Title: Necab2 (N-terminal EF-hand calcium-binding protein 2) in Rattus norvegicus [F1LQY6]

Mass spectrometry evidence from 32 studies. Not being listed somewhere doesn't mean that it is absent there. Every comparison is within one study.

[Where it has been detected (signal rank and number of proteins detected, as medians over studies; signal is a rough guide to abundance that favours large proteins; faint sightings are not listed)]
- medial amygdala; #1000 of 4500 (1 study)
- nucleus accumbens; #1200 of 5900 (2 studies, 1000 to 1400)
- hippocampus; #1200 of 4400 (9 studies, middle half 900 to 1400)
- lateral septum; #1400 of 3800 (1 study)
- spinal cord; #2200 of 5500 (4 studies, 1900 to 2600)
- brain; #1800 of 3200 (7 studies, 1300 to 2500)
- neocortex; #1800 of 3300 (1 study)
- frontal cortex; #2800 of 5800 (2 studies, 2400 to 3100)
- cerebral cortex; #2500 of 3900 (1 study)
- medial prefrontal cortex; #2900 of 4500 (1 study)
- cortical neurons; #3100 of 4700 (1 study)
- cerebellum molecular layer; #3600 of 5100 (1 study)
- neurointermediate lobe of pituitary; #4500 of 7400 (2 studies, 4400 to 4600)

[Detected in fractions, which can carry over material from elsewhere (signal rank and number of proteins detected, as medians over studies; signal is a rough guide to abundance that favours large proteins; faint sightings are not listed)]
- hippocampus, synaptoneurosomes; #940 of 3800 (1 study)
- brain, synaptic vesicles; #940 of 3200 (1 study)

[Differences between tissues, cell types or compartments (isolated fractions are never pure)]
- liver vs brain — Rattus norvegicus — quantified only in brain (n=8, technical repeats)